# A0A3Q2UPQ7, CHDCT2 domain-containing protein in Gallus gallus

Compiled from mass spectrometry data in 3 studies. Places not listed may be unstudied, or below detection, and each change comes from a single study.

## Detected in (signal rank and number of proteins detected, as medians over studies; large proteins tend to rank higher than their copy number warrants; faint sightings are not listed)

midbrain — rank 750 of 5800 (1 study)
chondrogenic micromass culture — rank 1100 of 5900 (1 study)
bursa of Fabricius (Gallus gallus with Reticuloendotheliosis virus) — rank 1900 of 5600 (1 study)

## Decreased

chondrogenic micromass cultures from chicken embryonic limb bud chondroprogenitor cells; day 15 vs day 1 of chondrogenic culture: 5.7-fold (n=3)
chondrogenic micromass cultures from chicken embryonic limb bud chondroprogenitor cells; day 6 vs day 1 of chondrogenic culture: 3.4-fold (n=3)